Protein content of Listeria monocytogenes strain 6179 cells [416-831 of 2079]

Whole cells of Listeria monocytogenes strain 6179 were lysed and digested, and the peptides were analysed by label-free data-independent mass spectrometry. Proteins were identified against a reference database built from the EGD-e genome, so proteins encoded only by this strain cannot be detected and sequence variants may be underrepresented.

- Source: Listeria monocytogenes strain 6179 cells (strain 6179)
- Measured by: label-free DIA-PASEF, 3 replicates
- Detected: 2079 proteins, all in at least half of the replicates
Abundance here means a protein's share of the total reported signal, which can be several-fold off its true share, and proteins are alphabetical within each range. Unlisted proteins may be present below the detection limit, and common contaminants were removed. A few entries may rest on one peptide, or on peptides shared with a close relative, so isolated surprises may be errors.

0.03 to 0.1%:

| gene | protein id | protein name |
| --- | --- | --- |
| acpP | P63439 | Acyl carrier protein |
| acyP | Q8Y7A7 | Acylphosphatase |
| apt | P0A2X5 | Adenine phosphoribosyltransferase |
| aroE | Q8Y733 | Shikimate dehydrogenase (NADP(+)) |
| cbiF | Q8Y7S4 | CbiF protein |
| chdC | Q8Y5F1 | Coproheme decarboxylase |
| clpB | Q8Y570 | Chaperone protein ClpB |
| cls | Q8Y4E3 | Cardiolipin synthase |
| cmk | Q8Y5W6 | Cytidylate kinase |
| cspD | Q92AD0 | CspD protein |
| cspLA | P0A355 | Cold shock-like protein CspLA |
| cspLB | P0A357 | Cold shock-like protein CspLB |
| ddl | Q8Y8P1 | D-alanine--D-alanine ligase |
| deoB | Q8Y5V1 | Phosphopentomutase |
| efp | P64032 | Elongation factor P |
| ezrA | Q8Y6T8 | Septation ring formation regulator EzrA |
| fabZ | Q8Y4C6 | 3-hydroxyacyl-[acyl-carrier-protein] dehydratase FabZ |
| flaA | Q02551 | Flagellin |
| folC | Q8Y6Y0 | Dihydrofolate synthase/folylpolyglutamate synthase |
| fur | Q8Y5U9 | Fur protein |
| galE | Q8Y4G6 | UDP-glucose 4-epimerase |
| gbuC | Q8Y898 | GbuC protein |
| gcvPB | Q8Y7D3 | Probable glycine dehydrogenase (decarboxylating) subunit 2 |
| glyQ | Q8Y753 | Glycine--tRNA ligase alpha subunit |
| gmk | Q8Y672 | Guanylate kinase |
| gpsA | Q8Y5W9 | Glycerol-3-phosphate dehydrogenase [NAD(P)+] |
| hisS | Q8Y708 | Histidine--tRNA ligase |
| hslU | Q8Y7J8 | ATP-dependent protease ATPase subunit HslU |
| infA | P65110 | Translation initiation factor IF-1 |
| lmo0027 | Q8YAT6 | Lmo0027 protein |
| lmo0097 | Q8YAM1 | Lmo0097 protein |
| lmo0127 | Q8YAJ7 | Lmo0127 protein |
| lmo0208 | P0A4Q8 | UPF0145 protein lmo0208 |
| lmo0261 | Q8YA94 | Lmo0261 protein |
| lmo0265 | Q7AP85 | Probable succinyl-diaminopimelate desuccinylase |
| lmo0272 | Q8YA87 | Lmo0272 protein |
| lmo0334 | Q8YA31 | Lmo0334 protein |
| lmo0342 | Q8YA23 | Transketolase |
| lmo0345 | Q8YA21 | Lmo0345 protein |
| lmo0348 | Q8YA18 | phosphoenolpyruvate--glycerone phosphotransferase |
| lmo0369 | Q8Y9Z8 | Probable transcriptional regulatory protein lmo0369 |
| lmo0401 | Q8Y9W8 | Lmo0401 protein |
| lmo0429 | Q8Y9U1 | Lmo0429 protein |
| lmo0483 | Q8Y9P1 | Lmo0483 protein |
| lmo0533 | Q8Y9J4 | UPF0237 protein lmo0533 |
| lmo0553 | Q8Y9H5 | Lmo0553 protein |
| lmo0556 | Q8Y9H2 | Lmo0556 protein |
| lmo0613 | Q8Y9B9 | Lmo0613 protein |
| lmo0723 | Q8Y919 | Lmo0723 protein |
| lmo0729 | Q8Y913 | Lmo0729 protein |
| lmo0774 | Q8Y8W8 | Lmo0774 protein |
| lmo0781 | Q8Y8W1 | Lmo0781 protein |
| lmo0788 | Q8Y8V4 | Lmo0788 protein |
| lmo0813 | Q8Y8T1 | fructokinase |
| lmo0848 | Q8Y8P8 | Lmo0848 protein |
| lmo0907 | Q8Y8J4 | phosphoglycerate mutase (2,3-diphosphoglycerate-dependent) |
| lmo1012 | Q8Y8A0 | N-acetyldiaminopimelate deacetylase |
| lmo1032 | Q8Y885 | Lmo1032 protein |
| lmo1058 | P67356 | UPF0223 protein lmo1058 |
| lmo1068 | Q8Y850 | Lmo1068 protein |
| lmo1082 | Q8Y836 | dTDP-4-dehydrorhamnose 3,5-epimerase |
| lmo1084 | Q8Y834 | dTDP-4-dehydrorhamnose reductase |
| lmo1092 | Q8Y826 | Nicotinate phosphoribosyltransferase |
| lmo1152 | Q8Y7W7 | Lmo1152 protein |
| lmo1231 | Q8Y7P2 | Lmo1231 protein |
| lmo1239 | Q8Y7N5 | dITP/XTP pyrophosphatase |
| lmo1240 | Q8Y7N4 | Phosphoesterase |
| lmo1241 | Q8Y7N3 | Lmo1241 protein |
| lmo1283 | Q8Y7J4 | Lmo1283 protein |
| lmo1333 | Q8Y7E9 | Lmo1333 protein |
| lmo1389 | Q8Y7A1 | Lmo1389 protein |
| lmo1393 | Q8Y797 | Lmo1393 protein |
| lmo1395 | Q8Y795 | Lmo1395 protein |
| lmo1414 | Q8Y782 | acetyl-CoA C-acetyltransferase |
| lmo1432 | Q8Y769 | Lmo1432 protein |
| lmo1463 | Q8Y749 | Cytidine deaminase |
| lmo1467 | Q7AP63 | PhoH-like protein |
| lmo1489 | Q8Y734 | Lmo1489 protein |
| lmo1495 | Q8Y728 | Lmo1495 protein |
| lmo1503 | P60357 | UPF0297 protein lmo1503 |
| lmo1541 | Q8Y6Z0 | Ribosomal processing cysteine protease Prp |
| lmo1611 | Q8Y6S2 | Lmo1611 protein |
| lmo1643 | Q8Y6P1 | Lmo1643 protein |
| lmo1668 | Q8Y6L6 | Lmo1668 protein |
| lmo1683 | Q8Y6K1 | Lmo1683 protein |
| lmo1691 | Q8Y6J3 | dUTP diphosphatase |
| lmo1699 | Q8Y6I5 | Lmo1699 protein |
| lmo1726 | Q8Y6G1 | Lmo1726 protein |
| lmo1737 | Q8Y6F0 | Lmo1737 protein |
| lmo1738 | Q8Y6E9 | Lmo1738 protein |
| lmo1744 | Q8Y6E3 | Lmo1744 protein |
| lmo1757 | Q8Y6D1 | Lmo1757 protein |
| lmo1763 | Q92AP5 | Lmo1763 protein |
| lmo1812 | Q8Y685 | L-serine dehydratase |
| lmo1855 | Q8Y645 | Lmo1855 protein |
| lmo2002 | Q8Y5Q4 | Lmo2002 protein |
| lmo2013 | Q8Y5P3 | Lmo2013 protein |
| lmo2021 | Q8Y5N6 | Lmo2021 protein |
| lmo2053 | Q8Y5K6 | Lmo2053 protein |
| lmo2110 | Q8Y5F4 | Mannose-6-phosphate isomerase |
| lmo2119 | Q8Y5E5 | Lmo2119 protein |
| lmo2194 | Q8Y580 | Lmo2194 protein |
| lmo2213 | Q8Y563 | Heme-degrading monooxygenase |
| lmo2217 | Q8Y559 | Lmo2217 protein |
| lmo2223 | Q8Y553 | UPF0342 protein lmo2223 |
| lmo2291 | Q8Y4Y8 | Major tail shaft protein |
| lmo2358 | Q8Y4S4 | Lmo2358 protein |
| lmo2371 | Q8Y4R3 | Putative hemin transport system permease protein HrtB |
| lmo2402 | Q928N1 | Lmo2402 protein |
| lmo2417 | Q8Y4M0 | Lipoprotein |
| lmo2433 | Q8Y4K5 | Lmo2433 protein |
| lmo2439 | Q8Y4J9 | Lmo2439 protein |
| lmo2460 | Q8Y4I0 | Lmo2460 protein |
| lmo2515 | Q927X8 | Lmo2515 protein |
| lmo2569 | Q8Y486 | Lmo2569 protein |
| lmo2690 | Q8Y3Y9 | Lmo2690 protein |
| lmo2691 | Q8Y3Y8 | Peptidoglycan hydrolase |
| lmo2799 | Q8Y3N6 | PTS system mannitol-specific EIICB component |
| lmo2824 | Q8Y3L1 | D-3-phosphoglycerate dehydrogenase |
| minC | Q8Y6Y6 | Probable septum site-determining protein MinC |
| mnmG | Q8Y3M5 | tRNA uridine 5-carboxymethylaminomethyl modification enzyme MnmG |
| mreC | Q8Y6Y4 | Cell shape-determining protein MreC |
| mtnN | Q8Y729 | 5'-methylthioadenosine/S-adenosylhomocysteine nucleosidase |
| nadK2 | P65770 | NAD kinase 2 |
| nagB | Q8Y8E7 | Glucosamine-6-phosphate deaminase |
| ndk | Q8Y5X4 | Nucleoside diphosphate kinase |
| nusG | Q8YAA6 | Transcription termination/antitermination protein NusG |
| opuCA | Q7AP65 | Quaternary amine transport ATP-binding protein |
| parA | Q926W7 | Sporulation initiation inhibitor protein Soj |
| parE | Q8Y7J1 | DNA topoisomerase 4 subunit B |
| pdxT | Q8Y5G1 | Pyridoxal 5'-phosphate synthase subunit PdxT |
| polC | Q8Y7G1 | DNA polymerase III PolC-type |
| prfB | Q8Y4D8 | Peptide chain release factor 2 |
| prfC | Q8Y8C0 | Peptide chain release factor 3 |
| proA | Q93Q55 | Gamma-glutamyl phosphate reductase |
| purD | Q8Y6C6 | Phosphoribosylamine--glycine ligase |
| purS | Q92AN7 | Phosphoribosylformylglycinamidine synthase subunit PurS |
| pyrH | P65927 | Uridylate kinase |
| queA | Q8Y6Z9 | S-adenosylmethionine:tRNA ribosyltransferase-isomerase |
| radA | Q48761 | DNA repair protein RadA |
| relA | Q8Y706 | GTP pyrophosphokinase |
| ribCF | Q8Y7F2 | Bifunctional riboflavin kinase/FMN adenylyltransferase |
| rpmF2 | P66207 | Large ribosomal subunit protein bL32B |
| rpsR | P66461 | Small ribosomal subunit protein bS18 |
| RsbR | Q8Y8K9 | RsbR protein |
| rsfS | Q92BM7 | Ribosomal silencing factor RsfS |
| rsmG | Q8Y3N3 | Ribosomal RNA small subunit methyltransferase G |
| secE | Q8YAA7 | Protein translocase subunit SecE |
| smpB | P66860 | SsrA-binding protein |
| ssb1 | Q8YAR8 | Single-stranded DNA-binding protein 1 |
| sul | Q8YAC2 | Dihydropteroate synthase |
| tal2 | P66957 | Probable transaldolase 2 |
| topB | Q8Y3S5 | DNA topoisomerase 3 |
| tsaD | Q8Y5I7 | tRNA N6-adenosine threonylcarbamoyltransferase |
| xseA | Q8Y7C4 | Exodeoxyribonuclease 7 large subunit |
| yidC2 | Q8Y3I2 | Membrane protein insertase YidC 2 |

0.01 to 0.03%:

| gene name | protein id | protein |
| --- | --- | --- |
| accA | Q8Y6V9 | Acetyl-coenzyme A carboxylase carboxyl transferase subunit alpha |
| alsS | Q8Y5Q0 | AlsS protein |
| argR | Q8Y7B9 | Arginine repressor |
| aroB | Q8Y5X6 | 3-dehydroquinate synthase |
| aroD | Q8Y9N4 | 3-dehydroquinate dehydratase |
| aroK | Q8Y6D8 | Shikimate kinase |
| azoR1 | Q8Y9C1 | FMN-dependent NADH:quinone oxidoreductase 1 |
| buk | Q8Y7B6 | Probable butyrate kinase |
| carB | Q8Y665 | Carbamoyl phosphate synthase large chain |
| cbiK | Q8Y7R9 | CbiK protein |
| clpE | Q8Y8B1 | ATP-dependent protease |
| cutC | Q8Y896 | PF03932 family protein CutC |
| cydC | Q8Y3W3 | CydC protein |
| dat | P0DJL9 | D-alanine aminotransferase |
| def | Q8Y866 | Peptide deformylase |
| dinG | Q8Y604 | 3'-5' exonuclease DinG |
| dltA | Q8Y8D4 | D-alanine--D-alanyl carrier protein ligase |
| dltB | Q7AP77 | Teichoic acid D-alanyltransferase |
| dltD | Q7AP78 | Protein DltD |
| dnaI | Q8Y6X1 | Primosome component (Helicase loader) DnaI |
| dnaX | Q8Y3X5 | DNA-directed DNA polymerase |
| fmt | Q8Y676 | Methionyl-tRNA formyltransferase |
| ftsX | Q8Y4E1 | Cell division protein FtsX |
| gcvPA | Q8Y7D4 | Probable glycine dehydrogenase (decarboxylating) subunit 1 |
| gcvT | Q8Y7D5 | Aminomethyltransferase |
| glnR | Q92C55 | GlnR protein |
| gshAB | Q8Y3R3 | Glutathione biosynthesis bifunctional protein GshAB |
| hemC | Q8Y6X5 | Porphobilinogen deaminase |
| hemE | Q8Y564 | Uroporphyrinogen decarboxylase |
| hfq | Q92C58 | RNA-binding protein Hfq |
| hprK | Q8Y4G1 | HPr kinase/phosphorylase |
| iap | P21171 | Probable endopeptidase p60 |
| khpA | P67234 | RNA-binding protein KhpA |
| khpB | Q8Y3I3 | RNA-binding protein KhpB |
| lexA | Q8Y7H7 | LexA repressor |
| lmaA | Q7AP93 | Antigen A |
| lmo0018 | Q8YAU5 | Beta-glucosidase |
| lmo0052 | Q8YAR3 | Cyclic-di-AMP phosphodiesterase |
| lmo0084 | Q8YAN3 | Lmo0084 protein |
| lmo0099 | Q8YAL9 | Lmo0099 protein |
| lmo0106 | Q8YAL2 | Lmo0106 protein |
| lmo0107 | Q8YAL1 | Lmo0107 protein |
| lmo0120 | Q8YAK4 | Lmo0120 protein |
| lmo0130 | Q8YAJ5 | Cell wall protein Lmo0130 |
| lmo0138 | Q8YAI8 | Lmo0138 protein |
| lmo0147 | Q8YAH9 | Lmo0147 protein |
| lmo0163 | Q8YAG3 | Lmo0163 protein |
| lmo0168 | Q8YAF8 | Lmo0168 protein |
| lmo0184 | Q8YAE6 | oligo-1,6-glucosidase |
| lmo0185 | Q8YAE5 | Lmo0185 protein |
| lmo0193 | Q8YAD8 | Lmo0193 protein |
| lmo0266 | Q8YA93 | Lmo0266 protein |
| lmo0268 | Q8YA91 | Lmo0268 protein |
| lmo0271 | Q8YA88 | Lmo0271 protein |
| lmo0281 | Q8YA78 | Lmo0281 protein |
| lmo0282 | Q8YA77 | Lmo0282 protein |
| lmo0285 | Q8YA74 | Lipoprotein |
| lmo0314 | Q8YA48 | Lmo0314 protein |
| lmo0352 | Q8YA14 | Lmo0352 protein |
| lmo0375 | Q8Y9Z2 | Lmo0375 protein |
| lmo0391 | Q8Y9X6 | Lmo0391 protein |
| lmo0393 | Q8Y9X5 | Lmo0393 protein |
| lmo0406 | Q8Y9W3 | Lmo0406 protein |
| lmo0427 | Q8Y9U3 | Lmo0427 protein |
| lmo0432 | P25145 | Uncharacterized oxidoreductase Lmo0432 |
| lmo0441 | Q8Y9T2 | Lmo0441 protein |
| lmo0494 | Q8Y9N1 | Lmo0494 protein |
| lmo0525 | Q8Y9K2 | Lmo0525 protein |
| lmo0530 | Q8Y9J7 | Lmo0530 protein |
| lmo0575 | Q8Y9F3 | Lmo0575 protein |
| lmo0579 | Q8Y9F0 | Lmo0579 protein |
| lmo0581 | Q8Y9E8 | Lmo0581 protein |
| lmo0592 | Q8Y9D8 | Lmo0592 protein |
| lmo0607 | Q8Y9C5 | Lmo0607 protein |
| lmo0633 | Q8Y999 | Lmo0633 protein |
| lmo0644 | Q8Y989 | Lmo0644 protein |
| lmo0654 | Q8Y979 | Lmo0654 protein |
| lmo0663 | Q8Y970 | Lmo0663 protein |
| lmo0670 | Q8Y963 | Lmo0670 protein |
| lmo0770 | Q8Y8X2 | Lmo0770 protein |
| lmo0794 | Q8Y8U8 | Lmo0794 protein |
| lmo0814 | Q8Y8T0 | Probable nitronate monooxygenase |
| lmo0841 | Q8Y8Q5 | Calcium-transporting ATPase lmo0841 |
| lmo0844 | Q8Y8Q2 | Lmo0844 protein |
| lmo0845 | Q8Y8Q1 | Lmo0845 protein |
| lmo0903 | Q8Y8J8 | Lmo0903 protein |
| lmo0906 | Q8Y8J5 | Glutathione reductase |
| lmo0927 | Q8Y8H6 | Lmo0927 protein |
| lmo0930 | Q8Y8H4 | Lmo0930 protein |
| lmo0931 | Q8Y8H3 | lipoate--protein ligase |
| lmo0947 | Q8Y8F7 | Lmo0947 protein |
| lmo0950 | Q8Y8F4 | Lmo0950 protein |
| lmo0983 | Q8Y8C5 | Glutathione peroxidase |
| lmo1006 | Q8Y8A4 | Aminotransferase |
| lmo1022 | Q8Y892 | Lmo1022 protein |
| lmo1023 | Q92CZ9 | Lmo1023 protein |
| lmo1029 | Q8Y888 | Lmo1029 protein |
| lmo1030 | Q8Y887 | Lmo1030 protein |
| lmo1059 | Q8Y859 | Lmo1059 protein |
| lmo1061 | Q8Y857 | histidine kinase |
| lmo1066 | Q8Y852 | inositol-phosphate phosphatase |
| lmo1079 | Q8Y839 | Lmo1079 protein |
| lmo1083 | Q8Y835 | dTDP-glucose 4,6-dehydratase |
| lmo1095 | Q8Y823 | Lmo1095 protein |
| lmo1140 | Q8Y7X9 | Lmo1140 protein |
| lmo1142 | Q8Y7X7 | Lmo1142 protein |
| lmo1154 | Q8Y7W5 | Lmo1154 protein |
| lmo1155 | Q8Y7W4 | Lmo1155 protein |
| lmo1159 | Q8Y7W0 | Lmo1159 protein |
| lmo1165 | Q8Y7V4 | Lmo1165 protein |
| lmo1180 | Q92CM7 | Lmo1180 protein |
| lmo1193 | Q8Y7S8 | Lmo1193 protein |
| lmo1226 | Q8Y7P7 | Lmo1226 protein |
| lmo1229 | Q8Y7P4 | Cell division protein ZapA |
| lmo1261 | Q8Y7L6 | Lmo1261 protein |
| lmo1269 | Q8Y7K8 | Signal peptidase I |
| lmo1272 | Q8Y7K5 | Ribosome biogenesis GTPase A |
| lmo1281 | Q8Y7J6 | Lmo1281 protein |
| lmo1285 | Q8Y7J2 | Lmo1285 protein |
| lmo1292 | Q8Y7I5 | Lmo1292 protein |
| lmo1306 | P67288 | UPF0154 protein lmo1306 |
| lmo1308 | Q8Y7H2 | Lmo1308 protein |
| lmo1318 | Q8Y7G3 | Putative zinc metalloprotease Lmo1318 |
| lmo1334 | Q8Y7E8 | Lmo1334 protein |
| lmo1371 | Q8Y7B5 | Dihydrolipoyl dehydrogenase |
| lmo1421 | Q7AP69 | Quaternary amine transport ATP-binding protein |
| lmo1433 | Q8Y768 | Lmo1433 protein |
| lmo1438 | Q8Y763 | Lmo1438 protein |
| lmo1452 | P53434 | GTP cyclohydrolase 1 type 2 homolog |
| lmo1457 | P67195 | Putative pyruvate, phosphate dikinase regulatory protein 1 |
| lmo1481 | Q8Y741 | DNA polymerase III subunit delta |
| lmo1492 | Q8Y731 | Lmo1492 protein |
| lmo1514 | Q8Y712 | Replication-associated recombination protein A |
| lmo1515 | Q8Y711 | Lmo1515 protein |
| lmo1521 | Q8Y707 | Lmo1521 protein |
| lmo1526 | Q8Y704 | Lmo1526 protein |
| lmo1539 | Q8Y6Z1 | Lmo1539 protein |
| lmo1555 | Q8Y6X6 | Uroporphyrinogen-III synthase |
| lmo1575 | Q8Y6V6 | Lmo1575 protein |
| lmo1576 | Q8Y6V5 | Lmo1576 protein |
| lmo1604 | Q8Y6S9 | Lmo1604 protein |
| lmo1612 | Q8Y6S1 | Lmo1612 protein |
| lmo1621 | Q8Y6R3 | Lmo1621 protein |
| lmo1636 | Q8Y6P8 | Lmo1636 protein |
| lmo1642 | Q8Y6P2 | Lmo1642 protein |
| lmo1667 | Q8Y6L7 | L-lactate dehydrogenase |
| lmo1687 | Q8Y6J7 | Nucleoside triphosphate/diphosphate phosphatase |
| lmo1688 | Q8Y6J6 | Lmo1688 protein |
| lmo1694 | Q8Y6J0 | Lmo1694 protein |
| lmo1703 | Q8Y6I1 | Uncharacterized RNA methyltransferase lmo1703 |
| lmo1730 | Q8Y6F7 | Lmo1730 protein |
| lmo1743 | Q8Y6E4 | Lmo1743 protein |
| lmo1745 | Q8Y6E2 | Lmo1745 protein |
| lmo1747 | Q8Y6E0 | Lmo1747 protein |
| lmo1750 | Q8Y6D7 | Lmo1750 protein |
| lmo1753 | Q8Y6D4 | Lmo1753 protein |
| lmo1828 | Q8Y671 | Lmo1828 protein |
| lmo1851 | Q8Y649 | Lmo1851 protein |
| lmo1854 | Q8Y646 | Lmo1854 protein |
| lmo1886 | Q8Y616 | Metal-dependent carboxypeptidase |
| lmo1887 | Q8Y615 | Lmo1887 protein |
| lmo1903 | Q8Y600 | Lmo1903 protein |
| lmo1908 | Q8Y5Z5 | Lmo1908 protein |
| lmo1919 | Q8Y5Y4 | Lmo1919 protein |
| lmo1922 | Q8Y5Y1 | Lmo1922 protein |
| lmo1949 | Q8Y5V6 | Pseudouridine synthase |
| lmo1979 | Q8Y5S6 | Lmo1979 protein |
| lmo1998 | Q8Y5Q8 | Fructosamine deglycase |
| lmo1999 | Q8Y5Q7 | Lmo1999 protein |
| lmo2001 | Q8Y5Q5 | Lmo2001 protein |
| lmo2003 | Q8Y5Q3 | Lmo2003 protein |
| lmo2005 | Q8Y5Q1 | Lmo2005 protein |
| lmo2048 | Q8Y5L1 | Lmo2048 protein |
| lmo2067 | Q8Y5J3 | choloylglycine hydrolase |
| lmo2073 | Q8Y5I9 | Lmo2073 protein |
| lmo2094 | Q8Y5G9 | Lmo2094 protein |
| lmo2111 | Q8Y5F3 | Lmo2111 protein |
| lmo2121 | Q8Y5E3 | Lmo2121 protein |
| lmo2125 | Q929P4 | Maltodextrin-binding protein |
| lmo2159 | Q8Y5A9 | Lmo2159 protein |
| lmo2163 | Q8Y5A5 | Lmo2163 protein |
| lmo2166 | Q8Y5A3 | Lmo2166 protein |
| lmo2195 | Q8Y579 | Lmo2195 protein |
| lmo2209 | Q8Y567 | Lmo2209 protein |
| lmo2224 | Q8Y552 | UPF0754 membrane protein lmo2224 |
| lmo2229 | Q8Y547 | Lmo2229 protein |
| lmo2245 | Q8Y531 | Lmo2245 protein |
| lmo2247 | Q8Y529 | Lmo2247 protein |
| lmo2252 | Q8Y525 | Aminotransferase |
| lmo2253 | Q8Y524 | Lmo2253 protein |
| lmo2256 | Q929B9 | Lmo2256 protein |
| lmo2341 | Q8Y4U1 | Lmo2341 protein |
| lmo2354 | Q8Y4S8 | Lmo2354 protein |
| lmo2369 | Q8Y4R5 | Lmo2369 protein |
| lmo2372 | Q8Y4R2 | Putative hemin import ATP-binding protein HrtA |
| lmo2374 | Q8Y4R0 | Aspartokinase |
| lmo2404 | Q8Y4N2 | Probable membrane transporter protein |
| lmo2413 | Q8Y4M4 | cysteine desulfurase |
| lmo2421 | Q8Y4L6 | histidine kinase |
| lmo2422 | Q8Y4L5 | Lmo2422 protein |
| lmo2438 | Q8Y4K0 | Lmo2438 protein |
| lmo2462 | Q8Y4H9 | Lmo2462 protein |
| lmo2474 | Q8Y4G9 | Nucleotide-binding protein lmo2474 |
| lmo2491 | Q8Y4F3 | Lmo2491 protein |
| lmo2537 | Q8Y4B4 | UDP-N-acetylglucosamine 2-epimerase (non-hydrolyzing) |
| lmo2585 | Q8Y470 | Lmo2585 protein |
| lmo2663 | Q8Y414 | Lmo2663 protein |
| lmo2664 | Q8Y413 | Lmo2664 protein |
| lmo2666 | Q927H3 | Lmo2666 protein |
| lmo2673 | Q8Y405 | Lmo2673 protein |
| lmo2678 | Q8Y400 | Lmo2678 protein |
| lmo2692 | Q8Y3Y7 | Lmo2692 protein |
| lmo2696 | Q8Y3Y3 | phosphoenolpyruvate--glycerone phosphotransferase |
| lmo2700 | Q8Y3X9 | Lmo2700 protein |
| lmo2701 | Q8Y3X8 | Lmo2701 protein |
| lmo2705 | Q8Y3X4 | Lmo2705 protein |
| lmo2707 | Q8Y3X2 | Lmo2707 protein |
| lmo2720 | Q8Y3W1 | Lmo2720 protein |
| lmo2742 | Q8Y3T9 | Lmo2742 protein |
| lmo2767 | Q8Y3R6 | Lmo2767 protein |
| lmo2817 | Q8Y3L8 | Lmo2817 protein |
| menD | Q8Y6K9 | 2-succinyl-5-enolpyruvyl-6-hydroxy-3-cyclohexene-1-carboxylate synthase |
| menG | P67055 | Demethylmenaquinone methyltransferase |
| metE | Q8Y6K3 | 5-methyltetrahydropteroyltriglutamate--homocysteine methyltransferase |
| mntR | Q8Y623 | HTH-type transcriptional regulator MntR |
| msrA | Q8Y640 | Peptide methionine sulfoxide reductase MsrA |
| msrB | Q8Y641 | Peptide methionine sulfoxide reductase MsrB |
| murG | Q8Y5M2 | UDP-N-acetylglucosamine--N-acetylmuramyl-(pentapeptide) pyrophosphoryl-undecaprenol N-acetylglucosamine transferase |
| mutM | Q8Y6W7 | Formamidopyrimidine-DNA glycosylase |
| mutS | Q8Y789 | DNA mismatch repair protein MutS |
| mutS2 | Q8Y7P1 | Endonuclease MutS2 |
| nadK1 | Q8Y8D7 | NAD kinase 1 |
| nfo | Q8Y756 | Probable endonuclease 4 |
| nifJ | Q8Y8R6 | NifJ protein |
| obg | Q8Y6Z3 | GTPase Obg |
| pheA | Q8Y6Z4 | Prephenate dehydratase |
| polA | Q8Y6W6 | DNA polymerase I |
| prfA | Q8Y4A8 | Peptide chain release factor 1 |
| proC | Q8Y9X2 | Pyrroline-5-carboxylate reductase |
| purF | Q8Y6C2 | Amidophosphoribosyltransferase |
| purH | Q8Y6C5 | Bifunctional purine biosynthesis protein PurH |
| purM | Q8Y6C3 | Phosphoribosylformylglycinamidine cyclo-ligase |
| purQ | Q8Y6C0 | Phosphoribosylformylglycinamidine synthase subunit PurQ |
| qoxC | Q8YAU8 | Quinol oxidase subunit 3 |
| rex | P60384 | Redox-sensing transcriptional repressor Rex |
| rimM | Q8Y6A2 | Ribosome maturation factor RimM |
| rimP | Q8Y7G0 | Ribosome maturation factor RimP |
| rnhC | Q8Y7P5 | Ribonuclease HIII |
| rpsZ | P66401 | Small ribosomal subunit protein uS14B |
| rqcP | Q9ZIM1 | RQC P-site tRNA stabilizing factor |
| rsbX | Q8Y8K5 | Indirect negative regulation of sigma B dependant gene expression (Serine phosphatase) |
| rsmA | Q8YAE2 | Ribosomal RNA small subunit methyltransferase A |
| serC | Q8Y3L0 | Phosphoserine aminotransferase |
| sigB | Q7AP79 | RNA polymerase sigma factor |
| smc | Q8Y692 | Chromosome partition protein Smc |
| stp | Q8Y678 | Serine/threonine phosphatase stp |
| thrS | Q8Y6X2 | Threonine--tRNA ligase |
| trmB | Q8Y6R8 | tRNA (guanine-N(7)-)-methyltransferase |
| trpA | Q8Y6Q7 | Tryptophan synthase alpha chain |
| yhaM | Q8Y556 | 3'-5' exoribonuclease YhaM |